Title: Macaca mulatta CRACD like (CRACDL)

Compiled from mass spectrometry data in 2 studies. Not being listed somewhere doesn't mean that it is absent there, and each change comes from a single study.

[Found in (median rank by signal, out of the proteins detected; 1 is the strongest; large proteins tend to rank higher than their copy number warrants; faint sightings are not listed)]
  hippocampus — rank 1500 of 5800 (1 study)
  superior temporal gyrus — rank 1800 of 6000 (1 study)
  frontal pole — rank 2400 of 6000 (1 study)
  supramarginal gyrus — rank 2700 of 6200 (1 study)

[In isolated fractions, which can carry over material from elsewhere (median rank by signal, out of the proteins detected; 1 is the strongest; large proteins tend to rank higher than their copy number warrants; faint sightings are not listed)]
  prefrontal cortex, heat-stable fraction — rank 130 of 1200 (1 study)